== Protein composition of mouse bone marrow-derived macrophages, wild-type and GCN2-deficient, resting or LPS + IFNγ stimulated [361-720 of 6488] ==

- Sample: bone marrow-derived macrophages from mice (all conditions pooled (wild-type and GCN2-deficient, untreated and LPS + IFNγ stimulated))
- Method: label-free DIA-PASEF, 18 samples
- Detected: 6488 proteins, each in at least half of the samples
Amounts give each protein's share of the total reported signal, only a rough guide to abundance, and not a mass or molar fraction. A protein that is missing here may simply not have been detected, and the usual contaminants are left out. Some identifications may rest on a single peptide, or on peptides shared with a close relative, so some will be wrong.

RNA-binding protein FUS (Fus) [P56959]: 0.045%; Prohibitin-2 (Phb2) [O35129]: 0.045%; Proteasome subunit beta type-1 (Psmb1) [O09061]: 0.045%; ATP-dependent RNA helicase DDX39A (Ddx39a) [Q8VDW0]: 0.045%; Vacuolar protein sorting-associated protein 26A (Vps26a) [P40336]: 0.045%; ATP synthase peripheral stalk subunit OSCP, mitochondrial (Atp5po) [Q9DB20]: 0.044%; Signal transducer and activator of transcription (Stat1) [A0A087WSP5]: 0.044%; Isocitrate dehydrogenase [NAD] subunit alpha, mitochondrial (Idh3a) [Q9D6R2]: 0.044%; Cytochrome c oxidase subunit NDUFA4 (Ndufa4) [Q62425]: 0.044%; Sorting and assembly machinery component 50 homolog (Samm50) [Q8BGH2]: 0.044%; Large ribosomal subunit protein eL33 (Rpl35a) [O55142]: 0.044%; Cis-aconitate decarboxylase (Acod1) [P54987]: 0.044%, seen in 17 of 18; Sodium/potassium-transporting ATPase subunit beta-3 (Atp1b3) [P97370]: 0.043%; NPC intracellular cholesterol transporter 2 (Npc2) [Q9Z0J0]: 0.043%; V-type proton ATPase subunit E 1 (Atp6v1e1) [P50518]: 0.043%; T-complex protein 1 subunit delta (Cct4) [P80315]: 0.043%; Small ribosomal subunit protein eS26 (Rps26) [P62855]: 0.043%; Large ribosomal subunit protein uL6 (Rpl9) [P51410]: 0.043%; UDP-glucuronosyltransferase 1A7 (Ugt1a7) [Q6ZQM8]: 0.042%; Small ribosomal subunit protein eS7 (Rps7) [P62082]: 0.042%; Proteasome subunit beta type-2 (Psmb2) [Q9R1P3]: 0.042%; Phosphatidylinositol 3,4,5-trisphosphate 5-phosphatase 2 (Inppl1) [Q6P549]: 0.042%; Ras-related protein Rab-8B (Rab8b) [P61028]: 0.042%; Ran-specific GTPase-activating protein (Ranbp1) [P34022]: 0.042%; Calnexin (Canx) [P35564]: 0.042%; Vesicle-fusing ATPase (Nsf) [P46460]: 0.042%; Prolow-density lipoprotein receptor-related protein 1 (Lrp1) [Q91ZX7]: 0.042%; Parkinson disease protein 7 homolog (Park7) [Q99LX0]: 0.042%.
Sphingosine-1-phosphate lyase 1 (Sgpl1) [Q8R0X7]: 0.042%; Dolichyl-diphosphooligosaccharide--protein glycosyltransferase subunit STT3A (Stt3a) [P46978]: 0.042%; Brain acid soluble protein 1 (Basp1) [Q91XV3]: 0.041%; Oligosaccharyltransferase complex subunit OSTC (Ostc) [Q78XF5]: 0.041%; Guanylate-binding protein 2 (Gbp2) [Q9Z0E6]: 0.041%; T-complex protein 1 subunit zeta (Cct6a) [P80317]: 0.041%; Vigilin (Hdlbp) [Q8VDJ3]: 0.041%; Cell division control protein 42 homolog (Cdc42) [P60766]: 0.041%; Small ribosomal subunit protein uS17 (Rps11) [P62281]: 0.041%; Serine/arginine-rich splicing factor 1 (Srsf1) [Q6PDM2]: 0.041%; Heterogeneous nuclear ribonucleoprotein A1 (Hnrnpa1) [P49312]: 0.041%; Large ribosomal subunit protein eL31 (Rpl31) [P62900]: 0.04%; Electron transfer flavoprotein subunit beta (Etfb) [Q9DCW4]: 0.04%; CD180 antigen (Cd180) [Q62192]: 0.04%; Hsc70-interacting protein (St13) [Q99L47]: 0.04%; Aminopeptidase B (Rnpep) [Q8VCT3]: 0.04%; Cytochrome c, somatic (Cycs) [P62897]: 0.04%; Enhancer of rudimentary homolog (Erh) [P84089]: 0.04%; Aspartate aminotransferase, cytoplasmic (Got1) [P05201]: 0.04%; Fermitin family homolog 3 (Fermt3) [Q8K1B8]: 0.04%; Lamin-B2 (Lmnb2) [P21619]: 0.04%; Large ribosomal subunit protein P1 (Rplp1) [P47955]: 0.039%; Poly(rC)-binding protein 2 (Pcbp2) [Q61990]: 0.039%; Eukaryotic translation initiation factor 2 subunit 1 (Eif2s1) [Q6ZWX6]: 0.039%; Large ribosomal subunit protein eL30 (Rpl30) [P62889]: 0.039%; Phosphatidylethanolamine-binding protein 2 (Pbp2) [Q8VIN1]: 0.039%; Hexokinase-3 (Hk3) [Q3TRM8]: 0.039%; Transmembrane emp24 domain-containing protein 9 (Tmed9) [Q99KF1]: 0.039%.
Large ribosomal subunit protein uL22 (Rpl17) [Q9CPR4]: 0.039%; Ubiquitin-like modifier-activating enzyme 1 (Uba1) [Q02053]: 0.038%; ATP synthase F(0) complex subunit e, mitochondrial (Atp5me) [Q06185]: 0.038%; Dipeptidyl peptidase 2 (Dpp7) [Q9ET22]: 0.038%; Glucose-6-phosphate exchanger SLC37A2 (Slc37a2) [Q9WU81]: 0.038%; Peptidyl-prolyl cis-trans isomerase FKBP2 (Fkbp2) [A0A494B9J3]: 0.038%; Tripeptidyl-peptidase 2 (Tpp2) [Q64514]: 0.038%; Large ribosomal subunit protein uL3 (Rpl3) [P27659]: 0.038%; High affinity immunoglobulin gamma Fc receptor I (Fcgr1) [P26151]: 0.038%; Coatomer subunit alpha (Copa) [Q8CIE6]: 0.038%; Large ribosomal subunit protein eL28 (Rpl28) [P41105]: 0.038%; Heterogeneous nuclear ribonucleoproteins C1/C2 (Hnrnpc) [Q9Z204]: 0.038%; Small ribosomal subunit protein eS12 (Rps12) [P63323]: 0.038%; EH domain-containing protein 4 (Ehd4) [Q9EQP2]: 0.038%; Importin subunit beta-1 (Kpnb1) [P70168]: 0.038%; Apoptosis-associated speck-like protein containing a CARD (Pycard) [Q9EPB4]: 0.038%; AP-2 complex subunit beta (Ap2b1) [Q9DBG3]: 0.037%; AHNAK nucleoprotein 2 (Ahnak2) [A0A7N9VR94]: 0.037%; Neutrophil cytosol factor 2 (Ncf2) [O70145]: 0.037%; REFSEQ:XP_001252647: 0.037%; Serpin B6 (Serpinb6) [Q60854]: 0.037%; Small ribosomal subunit protein eS27-like (Rps27l) [Q6ZWY3]: 0.037%; Cytochrome c oxidase subunit 6B1 (Cox6b1) [P56391]: 0.037%; Choline/ethanolaminephosphotransferase 1 (Cept1) [Q8BGS7]: 0.037%; Annexin A7 (Anxa7) [Q07076]: 0.037%; Large ribosomal subunit protein eL24 (Rpl24) [Q8BP67]: 0.037%; Glucosamine-6-phosphate deaminase 1 (Gnpda1) [O88958]: 0.037%; Staphylococcal nuclease domain-containing protein 1 (Snd1) [Q78PY7]: 0.036%.
Cytoplasmic FMR1-interacting protein 1 (Cyfip1) [Q7TMB8]: 0.036%; Elongation factor Tu, mitochondrial (Tufm) [Q8BFR5]: 0.036%; V-type proton ATPase subunit H (Atp6v1h) [Q8BVE3]: 0.036%; Stress-induced-phosphoprotein 1 (Stip1) [Q60864]: 0.036%; Cation-dependent mannose-6-phosphate receptor (M6pr) [P24668]: 0.036%; Stathmin (Stmn1) [P54227]: 0.036%; Proteolipid protein 2 (Plp2) [Q9R1Q7]: 0.036%; Palmitoyl-protein thioesterase 1 (Ppt1) [O88531]: 0.036%; Disabled homolog 2 (Dab2) [P98078]: 0.036%; Interferon-activable protein 204 (Ifi204) [P0DOV2]: 0.036%; ATP synthase F(0) complex subunit 8 (Mtatp8) [P03930]: 0.035%; Thioredoxin-dependent peroxide reductase, mitochondrial (Prdx3) [P20108]: 0.035%; Cytochrome c oxidase subunit 6C (Cox6c) [Q9CPQ1]: 0.035%; Elongation factor 1-alpha 2 (Eef1a2) [P62631]: 0.035%; Adenosylhomocysteinase (Ahcy) [P50247]: 0.035%; Programmed cell death 6-interacting protein (Pdcd6ip) [Q9WU78]: 0.035%; Aspartate--tRNA ligase, cytoplasmic (Dars1) [Q922B2]: 0.035%; Predicted gene, 49804 (Gm49804) [A0A3B2W864]: 0.035%; Oxidative stress-induced growth inhibitor family member 2 (Osgin2) [Q3TEE9]: 0.035%, seen in 17 of 18; Mitogen-activated protein kinase 1 (Mapk1) [P63085]: 0.035%; Bridging integrator 3 (Bin3) [Q9JI08]: 0.035%; T-complex protein 1 subunit gamma (Cct3) [P80318]: 0.035%; Calcium-binding protein 39 (Cab39) [Q06138]: 0.035%; NPC intracellular cholesterol transporter 1 (Npc1) [O35604]: 0.035%; Proliferation-associated protein 2G4 (Pa2g4) [P50580]: 0.034%; Large ribosomal subunit protein uL11 (Rpl12) [P35979]: 0.034%; Tubulin alpha-4A chain (Tuba4a) [P68368]: 0.034%; Tyrosine-protein phosphatase non-receptor type substrate 1 (Sirpa) [P97797]: 0.034%.
Heterogeneous nuclear ribonucleoprotein R (Hnrnpr) [Q8VHM5]: 0.034%; Proteasome subunit alpha type-2 (Psma2) [P49722]: 0.034%; Gasdermin-C3 (Gsdmc3) [Q8CB12]: 0.034%; Fatty acid synthase (Fasn) [P19096]: 0.034%; Major vault protein (Mvp) [Q9EQK5]: 0.034%; NADH dehydrogenase [ubiquinone] 1 subunit C2 (Ndufc2) [Q9CQ54]: 0.034%; 26S proteasome regulatory subunit 6A (Psmc3) [O88685]: 0.034%; Ras-related protein Rap-2b (Rap2b) [P61226]: 0.034%; Alcohol dehydrogenase class-3 (Adh5) [P28474]: 0.034%; Glutamate--cysteine ligase regulatory subunit (Gclm) [O09172]: 0.034%; Adenylate kinase 2, mitochondrial (Ak2) [Q9WTP6]: 0.034%; COP9 signalosome complex subunit 5 (Cops5) [O35864]: 0.034%; Large ribosomal subunit protein uL16 (Rpl10) [Q6ZWV3]: 0.034%; ADP-ribosylation factor-like protein 8B (Arl8b) [Q9CQW2]: 0.033%; Eukaryotic translation initiation factor 3 subunit L (Eif3l) [Q8QZY1]: 0.033%; Cytochrome b-245 light chain (Cyba) [Q61462]: 0.033%; Hypoxanthine-guanine phosphoribosyltransferase (Hprt1) [P00493]: 0.033%; Ras-related protein Rab-3D (Rab3d) [P35276]: 0.033%; Vacuolar protein sorting-associated protein 29 (Vps29) [Q9QZ88]: 0.033%; Proteasome subunit alpha type-5 (Psma5) [Q9Z2U1]: 0.033%; Aspartyl/asparaginyl beta-hydroxylase (Asph) [Q8BSY0]: 0.033%; ADP-ribosylation factor 4 (Arf4) [P61750]: 0.033%; Pyruvate dehydrogenase E1 component subunit alpha, somatic form, mitochondrial (Pdha1) [P35486]: 0.033%; Serine/threonine-protein phosphatase 2A catalytic subunit alpha isoform (Ppp2ca) [P63330]: 0.033%; Interferon-induced helicase C domain-containing protein 1 (Ifih1) [Q8R5F7]: 0.033%; Ras-related protein Rab-6A (Rab6a) [P35279]: 0.033%; Sterol carrier protein 2 (Scp2) [P32020]: 0.033%; ADP-ribosylation factor 6 (Arf6) [P62331]: 0.033%.
Medium-chain specific acyl-CoA dehydrogenase, mitochondrial (Acadm) [P45952]: 0.033%; Serine/arginine-rich splicing factor 2 (Srsf2) [Q62093]: 0.033%; Serine hydroxymethyltransferase, mitochondrial (Shmt2) [Q9CZN7]: 0.033%; Nucleoprotein TPR (Tpr) [Q7M739]: 0.033%; Phosphatidylinositol transfer protein alpha isoform (Pitpna) [P53810]: 0.033%; Lupus La protein homolog (Ssb) [P32067]: 0.032%; Telomere-associated protein RIF1 (Rif1) [Q6PR54]: 0.032%, seen in 17 of 18; Protein transport protein Sec61 subunit gamma (Sec61g) [P60060]: 0.032%; Mitochondrial 2-oxoglutarate/malate carrier protein (Slc25a11) [Q9CR62]: 0.032%; Afadin (Afdn) [E9Q9C3]: 0.032%; NADPH oxidase 2 (Cybb) [Q61093]: 0.032%; Isochorismatase domain-containing protein 2A (Isoc2a) [P85094]: 0.032%; Acidic leucine-rich nuclear phosphoprotein 32 family member A (Anp32a) [O35381]: 0.032%; Large ribosomal subunit protein eL20 (Rpl18a) [P62717]: 0.032%; Very-long-chain enoyl-CoA reductase (Tecr) [Q9CY27]: 0.032%; Vesicular integral-membrane protein VIP36 (Lman2) [Q9DBH5]: 0.032%; Lysophosphatidylserine lipase ABHD12 (Abhd12) [Q99LR1]: 0.032%; 6-phosphogluconolactonase (Pgls) [Q9CQ60]: 0.032%; Cytochrome c oxidase subunit 7C, mitochondrial (Cox7c) [P17665]: 0.032%; Eukaryotic translation initiation factor 3 subunit A (Eif3a) [P23116]: 0.032%; Rab-like protein 3 (Rabl3) [Q9D4V7]: 0.032%; Retinoid-inducible serine carboxypeptidase (Scpep1) [Q920A5]: 0.032%; Coatomer subunit beta' (Copb2) [O55029]: 0.031%; 3-ketoacyl-CoA thiolase A, peroxisomal (Acaa1a) [Q921H8]: 0.031%; Mitogen-activated protein kinase 3 (Mapk3) [Q63844]: 0.031%; Ubiquitin carboxyl-terminal hydrolase 5 (Usp5) [P56399]: 0.031%; Microtubule-associated protein RP/EB family member 1 (Mapre1) [Q61166]: 0.031%; N-acylglucosamine 2-epimerase (Renbp) [P82343]: 0.031%.
Large ribosomal subunit protein eL32 (Rpl32) [P62911]: 0.031%; Integrin beta-1 (Itgb1) [P09055]: 0.031%; Large ribosomal subunit protein uL18 (Rpl5) [P47962]: 0.031%; Bifunctional purine biosynthesis protein ATIC (Atic) [Q9CWJ9]: 0.031%; Ubiquitin-conjugating enzyme E2 L3 (Ube2l3) [P68037]: 0.031%; Coronin-1B (Coro1b) [Q9WUM3]: 0.031%; Protein S100-A11 (S100a11) [P50543]: 0.031%; Heme oxygenase 1 (Hmox1) [P14901]: 0.031%; GTP-binding protein SAR1a (Sar1a) [Q99JZ4]: 0.03%; 2'-5'-oligoadenylate synthase 1A (Oas1a) [P11928]: 0.03%; Glucosidase 2 subunit beta (Prkcsh) [O08795]: 0.03%; Costars family protein ABRACL (Abracl) [Q4KML4]: 0.03%; Lysosomal phospholipase A and acyltransferase (Pla2g15) [Q8VEB4]: 0.03%; Myotrophin (Mtpn) [P62774]: 0.03%; Peptidyl-prolyl cis-trans isomerase FKBP1A (Fkbp1a) [P26883]: 0.03%; Serine/arginine-rich splicing factor 7 (Srsf7) [Q8BL97]: 0.03%; ENSEMBL:ENSBTAP00000037665: 0.03%; Twinfilin-2 (Twf2) [Q9Z0P5]: 0.03%; ATP synthase peripheral stalk subunit d, mitochondrial (Atp5pd) [Q9DCX2]: 0.03%; Small ribosomal subunit protein eS21 (Rps21) [Q9CQR2]: 0.03%; Peroxisomal multifunctional enzyme type 2 (Hsd17b4) [P51660]: 0.03%; Heterogeneous nuclear ribonucleoprotein H2 (Hnrnph2) [P70333]: 0.03%; Serine/threonine-protein phosphatase 2A 65 kDa regulatory subunit A alpha isoform (Ppp2r1a) [Q76MZ3]: 0.03%; LIM and SH3 domain protein 1 (Lasp1) [Q61792]: 0.03%; Xaa-Pro dipeptidase (Pepd) [Q11136]: 0.03%; Galectin-3-binding protein (Lgals3bp) [Q07797]: 0.03%; Myosin-1F-like protein (Myo1f) [Q8CG29]: 0.03%; Interferon-induced transmembrane protein 3 (Ifitm3) [Q9CQW9]: 0.029%.
UDP-glucose:glycoprotein glucosyltransferase 1 (Uggt1) [Q6P5E4]: 0.029%; Amino acid transporter heavy chain SLC3A2 (Slc3a2) [P10852]: 0.029%; Heterogeneous nuclear ribonucleoprotein F (Hnrnpf) [Q9Z2X1]: 0.029%; Prothymosin alpha (Ptma) [P26350]: 0.029%; Interferon-stimulated 20 kDa exonuclease-like 2 (Isg20l2) [Q3U1G5]: 0.029%; Alpha-N-acetylglucosaminidase (Naglu) [O88325]: 0.029%; Dihydrolipoyllysine-residue succinyltransferase component of 2-oxoglutarate dehydrogenase complex, mitochondrial (Dlst) [Q9D2G2]: 0.029%; Glutathione S-transferase omega-1 (Gsto1) [O09131]: 0.029%; Sarcoplasmic/endoplasmic reticulum calcium ATPase 2 (Atp2a2) [O55143]: 0.029%; Acyl-CoA-binding protein (Dbi) [P31786]: 0.029%; Dolichyl-diphosphooligosaccharide--protein glycosyltransferase subunit DAD1 (Dad1) [P61804]: 0.029%; GTP-binding protein (Ifi47) [Q61635]: 0.029%; Mannose-1-phosphate guanylyltransferase catalytic subunit beta (Gmppb) [Q8BTZ7]: 0.029%; Large ribosomal subunit protein eL19 (Rpl19) [P84099]: 0.029%; Splicing factor, proline- and glutamine-rich (Sfpq) [Q8VIJ6]: 0.029%; Tripeptidyl-peptidase 1 (Tpp1) [O89023]: 0.029%; Heterogeneous nuclear ribonucleoprotein L (Hnrnpl) [G5E924]: 0.029%; Prostaglandin E synthase 3 (Ptges3) [Q9R0Q7]: 0.028%; Lamina-associated polypeptide 2, isoforms beta/delta/epsilon/gamma (Tmpo) [Q61029]: 0.028%; Ras-related protein Rab-8A (Rab8a) [P55258]: 0.028%; T-complex protein 1 subunit eta (Cct7) [P80313]: 0.028%; ATP-dependent RNA helicase DDX3X (Ddx3x) [Q62167]: 0.028%; Asparagine--tRNA ligase, cytoplasmic (Nars1) [Q8BP47]: 0.028%; Protein enabled homolog (Enah) [Q03173]: 0.028%; Polypyrimidine tract-binding protein 1 (Ptbp1) [P17225]: 0.028%; Isocitrate dehydrogenase [NADP], mitochondrial (Idh2) [P54071]: 0.028%; Aldo-keto reductase family 1 member B7 (Akr1b7) [P21300]: 0.028%; Beta-2-microglobulin (B2m) [P01887]: 0.028%.
ATP-dependent 6-phosphofructokinase, platelet type (Pfkp) [Q9WUA3]: 0.028%; AP-2 complex subunit mu (Ap2m1) [P84091]: 0.028%; Long-chain specific acyl-CoA dehydrogenase, mitochondrial (Acadl) [A0A0R4J083]: 0.028%; Glycogen phosphorylase, brain form (Pygb) [Q8CI94]: 0.028%; Proto-oncogene vav (Vav1) [P27870]: 0.028%; Cytochrome b-c1 complex subunit 1, mitochondrial (Uqcrc1) [Q9CZ13]: 0.028%; Dihydrolipoyllysine-residue acetyltransferase component of pyruvate dehydrogenase complex, mitochondrial (Dlat) [Q8BMF4]: 0.028%; Xanthine dehydrogenase/oxidase (Xdh) [Q00519]: 0.028%; AP-2 complex subunit alpha-2 (Ap2a2) [P17427]: 0.028%; Destrin (Dstn) [Q9R0P5]: 0.027%; 26S proteasome non-ATPase regulatory subunit 13 (Psmd13) [Q9WVJ2]: 0.027%; Trifunctional enzyme subunit alpha, mitochondrial (Hadha) [Q8BMS1]: 0.027%; Dual specificity mitogen-activated protein kinase kinase 1 (Map2k1) [P31938]: 0.027%; Hematopoietic lineage cell-specific protein (Hcls1) [P49710]: 0.027%; RNA-binding protein Raly (Raly) [Q64012]: 0.027%; Cytoplasmic dynein 1 light intermediate chain 1 (Dync1li1) [Q8R1Q8]: 0.027%; Copper transport protein ATOX1 (Atox1) [O08997]: 0.027%; Nicastrin (Ncstn) [P57716]: 0.027%; CCR4-NOT transcription complex subunit 1 (Cnot1) [Q6ZQ08]: 0.027%; Calpain-1 catalytic subunit (Capn1) [O35350]: 0.027%; Estradiol 17-beta-dehydrogenase 11 (Hsd17b11) [Q9EQ06]: 0.027%; Microtubule-associated protein 1S (Map1s) [Q8C052]: 0.027%; Ubiquitin-conjugating enzyme E2 D2 (Ube2d2) [P62838]: 0.027%; Thioredoxin reductase 1, cytoplasmic (Txnrd1) [Q9JMH6]: 0.027%; Peroxiredoxin-4 (Prdx4) [O08807]: 0.027%; Sialoadhesin (Siglec1) [Q62230]: 0.027%; 17beta-hydroxysteroid dehydrogenase type 10/short chain L-3-hydroxyacyl-CoA dehydrogenase (Hsd17b10) [Q99N15]: 0.027%; Coagulation factor XIII A chain (F13a1) [Q8BH61]: 0.026%.
PRA1 family protein 3 (Arl6ip5) [Q8R5J9]: 0.026%; EH domain-containing protein 1 (Ehd1) [Q9WVK4]: 0.026%; Spectrin beta chain, non-erythrocytic 1 (Sptbn1) [Q62261]: 0.026%; Ras-related protein Rab-14 (Rab14) [Q91V41]: 0.026%; Cytochrome b-c1 complex subunit Rieske, mitochondrial (Uqcrfs1) [Q9CR68]: 0.026%; Ras-related C3 botulinum toxin substrate 2 (Rac2) [Q05144]: 0.026%; Actin-binding protein WASF2 (Wasf2) [Q8BH43]: 0.026%; RIKEN cDNA 9930111J21 gene 1 (9930111J21Rik1) [Q5SVP0]: 0.026%; Calpain small subunit 1 (Capns1) [O88456]: 0.026%; Fumarate hydratase, mitochondrial (Fh) [P97807]: 0.026%; Translocon-associated protein subunit alpha (Ssr1) [Q9CY50]: 0.026%; 26S proteasome regulatory subunit 6B (Psmc4) [P54775]: 0.026%; Protein disulfide-isomerase A4 (Pdia4) [P08003]: 0.026%; Thioredoxin domain-containing protein 17 (Txndc17) [Q9CQM5]: 0.026%; Protein SET (Set) [Q9EQU5]: 0.026%; Alpha-galactosidase A (Gla) [P51569]: 0.026%; Coatomer subunit delta (Arcn1) [Q5XJY5]: 0.026%; Growth factor receptor-bound protein 2 (Grb2) [Q60631]: 0.026%; Deoxyribonuclease-2-alpha (Dnase2) [P56542]: 0.026%; Epoxide hydrolase 1 (Ephx1) [Q9D379]: 0.026%; Guanine nucleotide-binding protein G(I)/G(S)/G(O) subunit gamma-2 (Gng2) [P63213]: 0.026%; Long-chain-fatty-acid--CoA ligase 1 (Acsl1) [P41216]: 0.026%; Syntaxin-7 (Stx7) [O70439]: 0.026%; Serine/arginine-rich splicing factor 4 (Srsf4) [Q8VE97]: 0.026%; Prolyl endopeptidase (Prep) [Q9QUR6]: 0.026%; Ras suppressor protein 1 (Rsu1) [Q01730]: 0.025%; Eukaryotic translation initiation factor 2 subunit 3, X-linked (Eif2s3x) [Q9Z0N1]: 0.025%; High mobility group protein B1 (Hmgb1) [P63158]: 0.025%.
ATP synthase F(1) complex subunit epsilon, mitochondrial (Atp5f1e) [P56382]: 0.025%; CD63 antigen (Cd63) [P41731]: 0.025%; Hippocalcin-like protein 1 (Hpcal1) [P62748]: 0.025%; Small nuclear ribonucleoprotein-associated protein B (Snrpb/Snrpn) [P27048]: 0.025%; Twinfilin-1 (Twf1) [Q91YR1]: 0.025%; Copine-3 (Cpne3) [Q8BT60]: 0.025%; U1 small nuclear ribonucleoprotein 70 kDa (Snrnp70) [Q62376]: 0.025%; Histone-binding protein RBBP7 (Rbbp7) [Q60973]: 0.025%; UTP--glucose-1-phosphate uridylyltransferase (Ugp2) [Q91ZJ5]: 0.025%; Serine/threonine-protein phosphatase PP1-beta catalytic subunit (Ppp1cb) [P62141]: 0.025%; 26S proteasome regulatory subunit 7 (Psmc2) [P46471]: 0.025%; Vacuolar protein sorting-associated protein 4B (Vps4b) [P46467]: 0.025%; Acidic leucine-rich nuclear phosphoprotein 32 family member B (Anp32b) [Q9EST5]: 0.025%; Peptidyl-prolyl cis-trans isomerase FKBP3 (Fkbp3) [Q62446]: 0.025%; Inositol-1-monophosphatase (Impa1) [Q924B0]: 0.025%; Transmembrane emp24 domain-containing protein 10 (Tmed10) [Q9D1D4]: 0.025%; Eukaryotic translation initiation factor 3 subunit H (Eif3h) [Q91WK2]: 0.025%; Pleckstrin (Plek) [Q9JHK5]: 0.025%; ATPase GET3 (Get3) [O54984]: 0.025%; Unconventional myosin-Ie (Myo1e) [E9Q634]: 0.025%; SUMO-conjugating enzyme UBC9 (Ube2i) [P63280]: 0.025%; Pleckstrin homology domain-containing family O member 2 (Plekho2) [Q8K124]: 0.024%; Guanine nucleotide-binding protein G(I)/G(S)/G(O) subunit gamma-12 (Gng12) [Q9DAS9]: 0.024%; Tyrosine--tRNA ligase, cytoplasmic (Yars1) [Q91WQ3]: 0.024%; Large ribosomal subunit protein eL21 (Rpl21) [O09167]: 0.024%; Isoleucine--tRNA ligase, cytoplasmic (Iars1) [Q8BU30]: 0.024%; DNA repair nuclease/redox regulator APEX1 (Apex1) [P28352]: 0.024%; Calumenin (Calu) [O35887]: 0.024%.
ATP synthase F(0) complex subunit g, mitochondrial (Atp5mg) [Q9CPQ8]: 0.024%; Stomatin (Stom) [P54116]: 0.024%; Hepatoma-derived growth factor (Hdgf) [P51859]: 0.024%; Very-long-chain 3-oxoacyl-CoA reductase (Hsd17b12) [O70503]: 0.024%; Coronin-7 (Coro7) [Q9D2V7]: 0.024%; Far upstream element-binding protein 2 (Khsrp) [Q3U0V1]: 0.024%; Proteasome subunit beta type-10 (Psmb10) [O35955]: 0.024%; Sorting nexin-12 (Snx12) [O70493]: 0.024%; Lamin-B1 (Lmnb1) [P14733]: 0.024%; Vesicle-associated membrane protein-associated protein A (Vapa) [Q9WV55]: 0.024%; Carbonyl reductase [NADPH] 1 (Cbr1) [P48758]: 0.024%; Electron transfer flavoprotein subunit alpha, mitochondrial (Etfa) [Q99LC5]: 0.024%; Engulfment and cell motility protein 2 (Elmo2) [Q8BHL5]: 0.024%; 26S proteasome regulatory subunit 4 (Psmc1) [P62192]: 0.024%; Sorting nexin-2 (Snx2) [Q9CWK8]: 0.024%; Ferric-chelate reductase 1 (Frrs1) [A0A0G2JFP4]: 0.024%; Lysosomal alpha-mannosidase (Man2b1) [O09159]: 0.024%; Immunity-related GTPase family M protein 1 (Irgm1) [Q60766]: 0.024%; Alpha-soluble NSF attachment protein (Napa) [Q9DB05]: 0.024%; AP-3 complex subunit beta-1 (Ap3b1) [Q9Z1T1]: 0.023%; Ras-related protein Rab-10 (Rab10) [P61027]: 0.023%; Beta-galactosidase (Glb1) [P23780]: 0.023%; 26S proteasome regulatory subunit 10B (Psmc6) [P62334]: 0.023%; Nck-associated protein 1-like (Nckap1l) [Q8K1X4]: 0.023%; N-acetylglucosamine-6-phosphate deacetylase (Amdhd2) [Q8JZV7]: 0.023%; AP-2 complex subunit sigma (Ap2s1) [P62743]: 0.023%; High mobility group protein B2 (Hmgb2) [P30681]: 0.023%; V-type proton ATPase subunit F (Atp6v1f) [Q9D1K2]: 0.023%.
Leucyl-cystinyl aminopeptidase (Lnpep) [Q8C129]: 0.023%; Histidine--tRNA ligase, cytoplasmic (Hars1) [Q61035]: 0.023%; Alanine--tRNA ligase, cytoplasmic (Aars1) [Q8BGQ7]: 0.023%; TAR DNA-binding protein 43 (Tardbp) [Q921F2]: 0.023%; 26S proteasome non-ATPase regulatory subunit 2 (Psmd2) [Q8VDM4]: 0.023%; Nuclear migration protein nudC (Nudc) [O35685]: 0.023%; N-acetylneuraminate-9-phosphate synthase (Nans) [Q99J77]: 0.023%; 26S proteasome non-ATPase regulatory subunit 8 (Psmd8) [Q9CX56]: 0.023%; Interferon-inducible GTPase 1 (Iigp1) [Q9QZ85]: 0.023%; 55 kDa erythrocyte membrane protein (Mpp1) [P70290]: 0.023%; Complement C1q subcomponent subunit B (C1qb) [P14106]: 0.023%; Succinate dehydrogenase [ubiquinone] iron-sulfur subunit, mitochondrial (Sdhb) [Q9CQA3]: 0.023%; Electron transfer flavoprotein-ubiquinone oxidoreductase, mitochondrial (Etfdh) [Q921G7]: 0.023%; Three-prime repair exonuclease 1 (Trex1) [Q91XB0]: 0.023%; Nucleosome assembly protein 1-like 1 (Nap1l1) [P28656]: 0.023%; Small nuclear ribonucleoprotein Sm D2 (Snrpd2) [P62317]: 0.023%; Heterogeneous nuclear ribonucleoprotein U-like protein 2 (Hnrnpul2) [Q00PI9]: 0.023%; Phosphoinositide 3-kinase adapter protein 1 (Pik3ap1) [Q9EQ32]: 0.023%; Abl interactor 1 (Abi1) [Q8CBW3]: 0.022%; High mobility group protein HMG-I/HMG-Y (Hmga1) [P17095]: 0.022%; Unconventional myosin-Ic (Myo1c) [Q9WTI7]: 0.022%; Arylsulfatase B (Arsb) [P50429]: 0.022%; Microtubule-actin cross-linking factor 1 (Macf1) [B1ARU4]: 0.022%; RILP-like protein 2 (Rilpl2) [Q99LE1]: 0.022%.